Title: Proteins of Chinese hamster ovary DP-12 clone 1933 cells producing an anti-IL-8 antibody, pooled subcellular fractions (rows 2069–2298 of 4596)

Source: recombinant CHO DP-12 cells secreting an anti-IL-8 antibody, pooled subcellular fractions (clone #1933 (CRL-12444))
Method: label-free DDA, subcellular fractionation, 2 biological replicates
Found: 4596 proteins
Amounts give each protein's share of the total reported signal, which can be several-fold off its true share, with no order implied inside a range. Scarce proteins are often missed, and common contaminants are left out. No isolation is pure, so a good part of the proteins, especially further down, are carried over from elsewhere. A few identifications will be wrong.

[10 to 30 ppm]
ADI1 (1,2-dihydroxy-3-keto-5-methylthiopentene dioxygenase)
EIF3M (Eukaryotic translation initiation factor 3 subunit M)
FTSJ1 (Putative tRNA (cytidine(32)/guanosine(34)-2-O)-methyltransferase)
H671_1g2713 (28S ribosomal protein S10)
H671_1g3231 (Activator of 90 kDa heat shock protein ATPase-like 2)
H671_3g10501 (Methylmalonyl-CoA epimerase)
H671_3g8729 (AFG3-like protein 1)
H671_3g9836 (Coiled-coil and C2 domain-containing protein 1A)
H671_4g11861 (EPM2A-interacting protein 1)
H671_4g12472 (Putative suppressor of SWI4 1 like protein)
H671_5g13697 (NADH dehydrogenase [ubiquinone] 1 alpha subcomplex subunit 7)
H671_5g14832 (Aspartyl-tRNA synthetase)
H671_5g15038 (Cold-inducible RNA-binding protein)
I79_000012 (Splicing factor 45)
I79_000452 (tRNA (Adenine-N(1)-)-methyltransferase non-catalytic subunit TRM6)
I79_000586 (Putative ubiquitin carboxyl-terminal hydrolase FAF-X)
I79_000906 (Malic enzyme)
I79_001044 (Kinase suppressor of Ras 1)
I79_001266 (Cytoplasmic dynein 1 intermediate chain 2)
I79_001697 (Proteasome assembly chaperone 3)
I79_001855 (Crooked neck-like protein 1)
I79_001884 (FAS-associated factor 1)
I79_002005 (WD repeat-containing protein 43)
I79_002040 (Acyl-coenzyme A oxidase)
I79_002064 (Syntaxin-18)
I79_002295 (Dihydroxyacetone phosphate acyltransferase)
I79_002313 (Ras-related protein Rab-4A)
I79_002371 (5-azacytidine-induced protein 1)
I79_002476 (Guanine nucleotide-binding protein subunit gamma)
I79_002571 (Prolactin regulatory element-binding protein)
I79_002626 (Beta-catenin-like protein 1)
I79_002933 (Fatty-acid amide hydrolase 1)
I79_003421 (Ubiquitin domain-containing protein 1)
I79_003504 (Protein MAK16 homolog)
I79_003632 (3-5 exoribonuclease 1)
I79_003970 (Dynein light chain 2, cytoplasmic)
I79_004014 (U6 snRNA-associated Sm-like protein LSm1)
I79_004269 (Serine/threonine-protein phosphatase)
I79_004313 (Vacuolar protein sorting-associated protein 33A)
I79_004315 (CAP-Gly domain-containing linker protein 1)
I79_004455 (CLIP-associating protein 2)
I79_004605 (Phosphatidylinositol 4-kinase beta)
I79_004708 (Inverted formin-2)
I79_004758 (Soluble calcium-activated nucleotidase 1)
I79_004908 (Protein-L-isoaspartate(D-aspartate) O-methyltransferase)
I79_004954 (Insulin-degrading enzyme)
I79_004955 (Nuclear ubiquitous casein and cyclin-dependent kinases substrate)
I79_005039 (Receptor-type tyrosine-protein phosphatase alpha)
I79_005105 (U6 snRNA-associated Sm-like protein LSm4)
I79_005614 (HEAT repeat-containing protein 3)
I79_005804 (Enhanced at puberty protein 1)
I79_005862 (Uncharacterized protein C19orf52-like)
I79_005970 (HIV Tat-specific factor 1-like)
I79_006056 (ATP-dependent RNA helicase SUPV3L1, mitochondrial)
I79_006109 (Peptidylprolyl isomerase)
I79_006172 (Aminopeptidase)
I79_006198 (Septin-6)
I79_006257 (Protein CIP2A)
I79_006321 (Torsin-1A-interacting protein 1)
I79_006575 (Serine/threonine-protein kinase WNK1)
I79_006605 (Helicase ARIP4)
I79_006661 (Ubiquitin carboxyl-terminal hydrolase 4)
I79_006773 (Mitochondrial intermediate peptidase)
I79_006821 (Acyl-coenzyme A thioesterase 8)
I79_007015 (Breast carcinoma-amplified sequence 3-like)
I79_007045 (U6 snRNA-associated Sm-like protein LSm6)
I79_007178 (Uncharacterized protein KIAA0319-like)
I79_007217 (TBC1 domain family member 5)
I79_007226 (Putative deoxyribose-phosphate aldolase)
I79_007232 (Quinone oxidoreductase-like protein 2)
I79_007420 (AP-1 complex subunit gamma-1)
I79_007563 (Vacuolar protein sorting-associated protein VTA1-like)
I79_007610 (Ligatin)
I79_007719 (Splicing factor, arginine/serine-rich 11)
I79_007875 (39S ribosomal protein L28, mitochondrial)
I79_007891 (Mitochondrial Rho GTPase)
I79_007934 (Hematological and neurological expressed 1-like protein)
I79_007948 (Fumarylacetoacetate hydrolase domain-containing protein 1)
I79_007957 (Transducin beta-like protein 3)
I79_008200 (Scaffold attachment factor B1)
I79_008425 (LisH domain and HEAT repeat-containing protein KIAA1468)
I79_008439 (Inositol monophosphatase 3)
I79_008534 (Dehydrogenase/reductase SDR family member 1)
I79_008567 (Neuroguidin)
I79_008576 (Pumilio-like 2)
I79_008733 (Succinate-semialdehyde dehydrogenase, mitochondrial)
I79_008786 (Nucleolar GTP-binding protein 2)
I79_008939 (Protein transport protein Sec61 subunit gamma)
I79_008970 (Lysyl oxidase-like 1)
I79_008989 (KRR1 small subunit processome component-like)
I79_009156 (Receptor expression-enhancing protein)
I79_009392 (Nuclear distribution protein nudE-like 1)
I79_009465 (Gem-associated protein 5)
I79_009644 (Serine/threonine-protein kinase DCLK1)
I79_009674 (Translational activator of cytochrome c oxidase 1)
I79_009928 (Cell cycle control protein 50A)
I79_009936 (Protein MTO1-like, mitochondrial)
I79_009996 (Motile sperm domain-containing protein 2)
I79_010119 (Thioredoxin domain-containing protein 9)
I79_010149 (COP9 signalosome complex subunit 3)
I79_010231 (Interleukin-6 receptor subunit beta)
I79_010347 (Cob(I)yrinic acid a,c-diamide adenosyltransferase, mitochondrial)
I79_010386 (Selenocysteine-specific elongation factor)
I79_010435 (H/ACA ribonucleoprotein complex subunit 3)
I79_010520 (Alpha-methylacyl-CoA racemase)
I79_010577 (Ras-related protein Rab-12)
I79_010621 (Glutamate--cysteine ligase catalytic subunit)
I79_010983 (E3 ubiquitin-protein ligase BRE1A)
I79_011308 (Ribosome biogenesis protein BMS1-like)
I79_011656 (Growth hormone-inducible transmembrane protein)
I79_011717 (Alpha-N-acetylglucosaminidase)
I79_011719 (Bifunctional coenzyme A synthase)
I79_011811 (A-kinase anchor protein 8)
I79_012097 (Tubulin beta-6 chain)
I79_012243 (LIM domain only protein 7)
I79_012322 (Methylmalonate-semialdehyde dehydrogenase [acylating], mitochondrial)
I79_012480 (Transcriptional regulator ATRX)
I79_012983 (Bcl-2-like protein 13)
I79_013167 (Guanine nucleotide-binding protein-like 1)
I79_013251 (NADH dehydrogenase [ubiquinone] 1 beta subcomplex subunit 6)
I79_013358 (Carboxypeptidase D)
I79_013371 (Serine/threonine-protein kinase TAO1)
I79_013374 (Serine/threonine-protein kinase MST4)
I79_013436 (Syntaxin-17)
I79_013510 (Cell division protein kinase 2)
I79_013619 (Differentially expressed in FDCP 6)
I79_013696 (Coronin)
I79_013736 (Thioredoxin domain-containing protein 17)
I79_014012 (Cysteine and glycine-rich protein 2)
I79_014025 (Zinc finger CCHC domain-containing protein 3)
I79_014078 (Niemann-Pick C1 protein)
I79_014159 (SPRY domain-containing protein 7)
I79_014197 (Mitochondrial import inner membrane translocase subunit Tim22)
I79_014198 (Active breakpoint cluster region-related protein)
I79_014210 (Tumor necrosis factor receptor superfamily member 21)
I79_014360 (Ubiquitin-conjugating enzyme E2 O)
I79_014393 (Succinate dehydrogenase cytochrome b560 subunit, mitochondrial)
I79_014485 (ATP-dependent RNA helicase DDX24)
I79_014611 (Caspase-8)
I79_014650 (Parafibromin)
I79_014788 (Syntaxin-binding protein 1)
I79_014789 (Niban-like protein 1)
I79_014922 (BRISC complex subunit Abro1)
I79_014952 (Phosphatidate cytidylyltransferase, mitochondrial)
I79_014954 (Autophagy-related protein 7)
I79_015057 (Procollagen-lysine,2-oxoglutarate 5-dioxygenase 2)
I79_015198 (Phosphatidylinositol-5-phosphate 4-kinase type-2 gamma)
I79_015296 (Galectin)
I79_015347 (Vacuolar protein sorting-associated protein 28 homolog)
I79_015477 (Neuropathy target esterase)
I79_015575 (Leucine-rich repeat transmembrane protein FLRT3)
I79_015802 (Ribosome biogenesis protein NSA2-like)
I79_015874 (Golgi-specific brefeldin A-resistance guanine nucleotide exchange factor 1)
I79_015908 (Protein TSSC4)
I79_016038 (Rab11 family-interacting protein 5)
I79_016114 (Isochorismatase domain-containing protein 2A, mitochondrial)
I79_016182 (Sodium/hydrogen exchanger)
I79_016209 (DnaJ-like subfamily C member 17)
I79_016283 (Pleckstrin-likey-like domain family B member 3)
I79_016328 (Serine/threonine-protein phosphatase 4 regulatory subunit 1)
I79_016388 (NADH dehydrogenase [ubiquinone] 1 beta subcomplex subunit 8, mitochondrial)
I79_016400 (Inhibitor of nuclear factor kappa-B kinase subunit alpha)
I79_016639 (Nucleobindin-1)
I79_016664 (PIH1 domain-containing protein 1)
I79_016997 (28S ribosomal protein S35, mitochondrial)
I79_017274 (Anthrax toxin receptor 2)
I79_017470 (Selenocysteine lyase)
I79_017613 (DNA-dependent protein kinase catalytic subunit)
I79_017697 (NEDD8-conjugating enzyme Ubc12)
I79_017791 (A-kinase anchor protein 9)
I79_017821 (Translation initiation factor eIF-2B subunit epsilon)
I79_017848 (CCR4-NOT transcription complex subunit 3)
I79_017874 (Mixed lineage kinase domain-like protein)
I79_018184 (Agrin)
I79_018246 (C-X-C motif chemokine)
I79_018311 (Ribonuclease T2)
I79_018321 (Sorting nexin-16)
I79_018531 (Signal transducing adapter molecule 2)
I79_018534 (Cdc42 effector protein 1)
I79_018880 (DNA-binding protein A)
I79_019266 (Sulfhydryl oxidase)
I79_019303 (Nuclear pore glycoprotein p62)
I79_019360 (UPF0195 protein FAM96B)
I79_019425 (Apoptosis-associated speck-like protein containing a CARD)
I79_019653 (Importin-7)
I79_019658 (Myotubularin-related protein 13)
I79_019885 (Signal recognition particle 54 kDa protein)
I79_019945 (GTPase-activating protein and VPS9 domain-containing protein 1)
I79_020008 (Putative E3 ubiquitin-protein ligase TRIP12)
I79_020042 (Delta-1-pyrroline-5-carboxylate dehydrogenase, mitochondrial)
I79_020070 (Iron-sulfur cluster assembly 2-like, mitochondrial)
I79_020442 (Heparanase)
I79_020580 (Short coiled-coil protein)
I79_020769 (SEC23-interacting protein)
I79_021012 (Dynamin-1)
I79_021362 (Tripeptidyl-peptidase 2)
I79_021406 (DnaJ-like subfamily A member 1)
I79_021731 (Mitochondrial import inner membrane translocase subunit Tim9 B)
I79_021774 (Nuclear pore complex protein Nup214)
I79_021880 (MICOS complex subunit)
I79_021942 (Coiled-coil domain-containing protein 86)
I79_022096 (Serine/threonine-protein kinase mTOR)
I79_022120 (Elongation factor Tu GTP-binding domain-containing protein 1)
I79_022381 (Ankyrin-2)
I79_022562 (Tripeptidyl-peptidase 2)
I79_022633 (Methyltransferase-like protein 11A)
I79_022645 (Programmed cell death protein 6)
I79_022696 (HD domain-containing protein 3)
I79_022697 (Protein unc-45-like A)
I79_022931 (Hexokinase-2)
I79_023075 (Torsin-1A)
I79_023151 (Integral membrane protein 2C)
I79_023198 (14 kDa phosphohistidine phosphatase)
I79_023203 (TNF receptor-associated factor 2)
I79_023291 (DNA-directed RNA polymerase III subunit RPC5)
I79_023459 (39S ribosomal protein L46, mitochondrial)
I79_023463 (Serine/threonine-protein phosphatase 2A activator)
I79_023538 (Bifunctional ATP-dependent dihydroxyacetone kinase/FAD-AMP lyase (Cyclizing))
I79_023897 (39S ribosomal protein L43, mitochondrial)
I79_023918 (Ubiquitin-conjugating enzyme E2 D3)
I79_023988 (Pinin)
I79_024302 (Perilipin)
I79_024514 (Protein Noxp20)
I79_024581 (Exocyst complex component 3)
I79_024680 (Zinc-binding alcohol dehydrogenase domain-containing protein 2)
I79_024867 (Protein PAT1-like 1)
I79_025226 (Thioredoxin, mitochondrial)
I79_025322 (Rho GTPase-activating protein 18)
I79_025527 (Mitochondrial intermembrane space import and assembly protein 40)
PEX5 (Peroxisomal targeting signal 1 receptor)